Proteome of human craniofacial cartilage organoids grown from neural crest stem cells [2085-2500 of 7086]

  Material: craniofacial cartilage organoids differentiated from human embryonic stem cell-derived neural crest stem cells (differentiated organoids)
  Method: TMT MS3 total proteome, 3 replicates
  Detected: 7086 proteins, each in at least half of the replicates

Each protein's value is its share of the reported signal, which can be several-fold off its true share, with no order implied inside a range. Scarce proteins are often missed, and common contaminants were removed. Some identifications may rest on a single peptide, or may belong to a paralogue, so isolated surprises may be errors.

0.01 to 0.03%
AACS; AAMP; ABCB7; ABHD16A; ACAD11; ACOT9; ACOX3; ACSS1; ACSS3; ACY1; ADAMTS16; ADAMTSL1; ADSS2; AFG2A; AGPAT3; AKR7A2; ANAPC1; ANKRD11; ANKRD44; ANTXR2; AP1M1; APAF1; APPL1; ARFGEF2; ARFRP1.
ARHGEF1; ARHGEF7; ARIH1; ARL3; ARMC10; ARMCX2; ARMCX3; ASPSCR1; ATG7; ATP2A1; ATP5IF1; ATP5MC3; ATP5ME; ATP6V1F; ATP6V1H; B3GALT6; BACC1; BBOX1; BIN1; BPGM; BRAF; BZW2; CA14; CACYBP; CAPG.
CAST; CC2D1A; CCDC134; CCDC90B; CCNT2; CCZ1B; CD200; CDC16; CDC42BPA; CDH2; CDK13; CELF1; CEMIP2; CFAP20; CHERP; CHMP7; CLGN; CLIC6; CLPB; CLTA; CNRIP1; CNTFR; COG7; COG8; COL27A1.
COLGALT2; COMMD1; COPE; CPPED1; CRKL; CSNK1A1; CSNK2B; CSPG4; CTNNBL1; CTR9; CTSB; CWF19L1; CYB5B; CYC1; CYRIB; CZIB; DAAM1; DBR1; DCTN4; DCUN1D1; DCXR; DDAH1; DDR2; DDX47; DECR2.
DGKA; DIAPH2; DICER1; DIDO1; DLGAP4; DMAC2L; DMXL2; DNAAF5; DNAJC19; DNASE2; DNM1; DPP9; DUSP12; DYRK1A; EFEMP2; EGLN1; EHMT2; EIF2B3; EIF2B4; EIPR1; ELP1; EMC2; EMC4; EMILIN3; EMP3.
ENDOD1; EPHA3; EXOC3; FAM114A2; FAM177A1; FAU; FBLN7; FHL3; FKBP14; FRG1; FUCA1; G3BP2; GABPB1; GALNT16; GBE1; GCDH; GET4; GGCT; GGT7; GIPC1; GJA1; GLRX5; GLS; GLT8D1; GNAI3.
GNAZ; GNB4; GNG12; GPD1L; GPHN; GPR107; GPX1; HAGH; HARS2; HBS1L; HEBP1; HLA-C; HLA-DRA; HNMT; IER3IP1; IFT25; IFT80; IGFBP2; IGSF8; IRF2BP1; ISOC2; ITGB8; ITPKB; ITPR2; JMY.
KANK1; KAT8; KIF1B; KPNA6; KRAS; LACTB; LCLAT1; LHPP; LIMK1; LIMS1; LMAN2L; LONP2; LRCH2; LSM14B; LTBP3; MAB21L1; MAGED1; MAIP1; MAN1B1; MAN2A2; MAOA; MAP1LC3B; MAPKAPK2; MARK3; MAST4.
MBD1; MBNL1; MCAM; MED17; METTL26; MGME1; MIA2; MICALL1; MLH1; MMS19; MOB4; MORC3; MRPL15; MRPL24; MRPL30; MRPL32; MRPL49; MRPS10; MRPS15; MRPS25; MRPS28; MSMO1; MTFR1L; MTIF3; MYL1.
MYO1D; N4BP1; NCAPG; NCBP1; NDUFA10; NDUFAF2; NDUFB10; NDUFB3; NDUFC2; NDUFS4; NDUFS8; NEB; NEFH; NKRF; NLRP2; NOS1AP; NT5C3A; NTPCR; NUB1; NUBP2; NUDCD3; NUDT12; NUP43; NUP62; NXF1.
OCRL; OS9; OSBPL3; OSBPL6; OSBPL9; PACS1; PAF1; PAK1; PARS2; PCID2; PDCD4; PECR; PEX11B; PHKB; PIGK; PIGT; PIPOX; PKLR; PKN2; PLPBP; POLR2H; PPIE; PPIL3; PPME1; PPP1R21.
PPP2R1B; PPP3CB; PRAMEF20; PREPL; PRG4; PRKAA1; PRKACB; PRKCD; PRKG2; PRMT2; PRMT5; PRPF3; PRPF38A; PRPSAP1; PSMB1; PSMB4; PSMB5; PTGIS; PTPRS; PTRH2; PUDP; PUS1; RAB33A; RAB9A; RABGEF1.
RABL3; RALB; RAP2B; RASA2; RBM12; RBSN; RCC1; RCOR3; RDH13; RDH14; REEP1; RMND1; RND3; RNF13; RNF20; RNPEP; RPL34; RPS6KA3; RPTOR; RRAGC; RRAGD; RSBN1; RSU1; SAP18; SAT2.
SCD; SCUBE3; SEC14L2; SEC24C; SEC24D; SELENOH; SENP3; SERINC1; SERPINF1; SF3B5; SH3BP1; SIL1; SLC25A24; SLC44A1; SMG1; SNF8; SNRPD2; SNX5; SNX9; SORCS2; SORT1; SPATS2L; SPTLC1; SREK1; SRP9.
SSR3; STAM; STAM2; STAMBP; STAU1; STK38L; STRN4; STX12; STX1B; STX5; SV2A; SYN1; SYNE1; TARS2; TASOR; TBC1D13; TBCB; TBL1XR1; TCEAL3; TCF25; TEX264; THG1L; THUMPD3; THY1; TKFC.
TMED3; TMEM43; TMEM87A; TMEM9B; TMT1A; TNNI1; TNNI2; TNPO2; TNS3; TPMT; TRA2A; TRAPPC12; TRIM72; TRMT112; TST; TTC21B; TWF1; TXLNA; UAP1L1; UBE2Z; UQCRH; USP15; USP39; VAMP7; VPS37B.
VPS8; VRK1; WAPL; WARS2; WDR11; WDR36; WIPI2; WNT3; XPO4; YTHDC1; YTHDF1; ZC3H11A; ZMYM3; ZMYND11; ZNF512B; ZRANB2.